Mus musculus Zinc finger protein GLI2 (Gli2)

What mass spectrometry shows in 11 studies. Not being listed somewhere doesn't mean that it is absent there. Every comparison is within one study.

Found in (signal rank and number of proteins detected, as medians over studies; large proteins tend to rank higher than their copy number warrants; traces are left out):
- gastruloids | #2900 of 5000 (1 study)
- embryonic stem cells | #4400 of 7200 (6 studies, 3600 to 5400)
- pluripotent stem cells | #4800 of 7000 (1 study)

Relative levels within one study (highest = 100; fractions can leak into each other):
- fractions of neural stem cells: nucleus 100, whole 47, cytosol 36

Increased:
- 120 h vs 0 h — mouse embryonic stem cell-derived gastruloids — quantified only in 120 h (n=3)

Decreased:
- epiblast-like cells (48 h differentiation) vs naive embryonic stem cells, both wild type — epiblast-like cells differentiated for 48 h from mouse J1 embryonic stem cells vs naive mouse J1 embryonic stem cells cultured in 2i/LIF — 3.6x (n=3)

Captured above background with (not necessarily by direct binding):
- biotin-labelled p300 proximity pull-down vs no-biotin control — streptavidin pull-downs from mouse embryonic stem cells expressing a p300 proximity-labelling fusion — quantified only in Plus biotin (n=6)

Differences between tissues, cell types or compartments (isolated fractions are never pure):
- nucleus vs whole cell input — mouse neural stem cells — 2.1x higher (n=4)
- nucleus vs cytosol — mouse neural stem cells — 2.8x higher (n=4)

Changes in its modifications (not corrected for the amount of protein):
- S1087 phosphorylation (Q0VGT2): insulin (100 nM, 10 min) vs no insulin, in MPQ-treated cells — mouse 3T3-L1 adipocytes differentiated in culture — 2.3x higher (n=4)
- S1087 phosphorylation (Q0VGT2): chronic insulin vs untreated, both insulin-stimulated — mouse 3T3-L1 adipocytes differentiated in culture — 2.4x lower (n=4)
- S1087 phosphorylation (Q0VGT2): dexamethasone vs untreated, both insulin-stimulated — mouse 3T3-L1 adipocytes differentiated in culture — 1.7x lower (n=4)
- S1087 phosphorylation (Q0VGT2): TNF vs untreated, both insulin-stimulated — mouse 3T3-L1 adipocytes differentiated in culture — 1.9x lower (n=4)
- S1087 phosphorylation (Q0VGT2): 72 h of epiblast-like cell induction vs untreated — mouse embryonic stem cells (E14TG2a) differentiated towards epiblast-like cells — quantified only in 0 min (n=4)